## Midostaurin and the SDS-solubilized nuclear residue of mouse Ba/F3 cells expressing FLT3-ITD in the juxtamembrane domain

Mouse Ba/F3 pro-B cells expressing FLT3 with an internal tandem duplication in the juxtamembrane domain were exposed to 100 nM midostaurin, a FLT3 and multikinase inhibitor, for 24 h or left untreated. Each sample went through sequential extraction, and the last, SDS-boiled fraction captures tightly bound nuclear and insoluble material. Differences therefore combine changes in protein amount with shifts in how proteins partition between fractions.

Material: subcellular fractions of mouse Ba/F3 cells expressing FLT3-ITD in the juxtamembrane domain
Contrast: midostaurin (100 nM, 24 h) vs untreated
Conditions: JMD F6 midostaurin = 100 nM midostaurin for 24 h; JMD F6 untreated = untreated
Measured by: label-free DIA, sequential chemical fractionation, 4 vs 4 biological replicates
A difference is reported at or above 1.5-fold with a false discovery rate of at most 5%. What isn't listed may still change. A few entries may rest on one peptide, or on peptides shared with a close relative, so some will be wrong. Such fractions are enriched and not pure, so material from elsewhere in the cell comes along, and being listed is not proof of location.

Of 5503 proteins compared, 2 were higher and 46 lower in “JMD F6 midostaurin” than in “JMD F6 untreated”.

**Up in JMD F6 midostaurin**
Symbol	Fold	Consistent replicates
Prkcd	3.1×	4/4
Pdcd4	3.1×	4/4

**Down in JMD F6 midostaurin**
Gene name	Fold	Consistent replicates
Pclaf	9.4×	4/4
Cfp	7.8×	3/3
Uhrf1	7.8×	4/4
Alas1	5.6×	2/2
Nfil3	4.9×	4/4
Fam111a	4.6×	4/4
Pcna	4.6×	4/4
Dhx33	4.5×	4/4
Esco2	4.5×	4/4
Kpna2	4.3×	4/4
Cenpe	4.3×	3/3
Trim27	4.2×	4/4
Cdca2	3.9×	4/4
Aurka	3.9×	4/4
Brca1	3.8×	3/3
Usp36	3.7×	4/4
Kif20b	3.6×	4/4
Sgo2	3.6×	4/4
Tpx2	3.5×	4/4
Dnmt1	3.5×	4/4
Cdca7	3.4×	4/4
Hells	3.2×	4/4
Kif23	3.2×	4/4
Aen	3.1×	4/4
Cdca5	3.1×	4/4
Ddx27	2.9×	4/4
Fosl2	2.9×	4/4
Cenpf	2.9×	4/4
Wdhd1	2.9×	4/4
Dhx37	2.9×	4/4
Ddx24	2.8×	4/4
Fads2	2.8×	4/4
0610012G03Rik	2.8×	4/4
Knop1	2.8×	4/4
Racgap1	2.8×	4/4
Plk1	2.8×	4/4
Far1	2.7×	4/4
Dnajc15	2.7×	4/4
Sinhcaf	2.7×	4/4
Exosc8	2.6×	4/4
Kif20a	2.6×	4/4
Exosc9	2.5×	4/4
Mrto4	2.5×	4/4
Ddx49	2.4×	4/4
Nacc1	2.4×	4/4
Kif22	2.4×	4/4

Almost all changes are decreases, concentrated in proteins of DNA replication and maintenance methylation (Pcna, Uhrf1, Dnmt1, Hells, Esco2), mitosis (Cenpe, Tpx2, Kif23, Aurora A, sororin) and ribosome biogenesis (Utp14b, Dhx33, Ddx27). This pattern fits a halt in proliferation after FLT3 inhibition. Protein kinase C delta and Pdcd4 are among the few proteins that rise.